**RSPH3 (Radial spoke head protein 3 homolog) in Homo sapiens [Q86UC2]**

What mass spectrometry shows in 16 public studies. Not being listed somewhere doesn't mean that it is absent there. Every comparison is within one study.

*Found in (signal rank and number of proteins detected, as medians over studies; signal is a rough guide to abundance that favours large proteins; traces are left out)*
  lung airway cells — #540 of 1500 (1 study)
  nasal epithelium ALI culture — #970 of 4300 (1 study)
  nasal epithelium ALI culture (Homo sapiens with Severe acute respiratory syndrome coronavirus 2) — #1000 of 4300 (1 study)
  small airway — #800 of 2600 (1 study)
  bronchoalveolar lavage fluid — #1100 of 4600 (1 study)
  hTERT RPE-1 cells — #690 of 1300 (1 study)
  sperm — #1100 of 3300 (8 studies, middle half 1100 to 1300)
  skeletal muscle — #1900 of 5100 (1 study)
  honeycomb cyst airway — #1800 of 3500 (1 study)

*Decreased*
  large cell carcinoma vs adenocarcinoma [early-stage non-small cell lung cancer tumours]: 1.8x (n=22)

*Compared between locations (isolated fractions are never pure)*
  FOXJ1-positive vs FOXJ1-negative epithelium [laser-microdissected epithelial cells from human fallopian tube lesions and high-grade serous carcinoma]: 2.8x higher (n=25)